# Neurospora crassa Protein-serine/threonine kinase (stk-48)

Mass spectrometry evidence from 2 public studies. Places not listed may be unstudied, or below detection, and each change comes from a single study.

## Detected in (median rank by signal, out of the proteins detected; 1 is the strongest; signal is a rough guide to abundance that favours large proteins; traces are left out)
conidia | no. 700 of 3600 (1 study)
cultured cells | no. 780 of 3600 (1 study)
mycelium | no. 1200 of 3600 (1 study)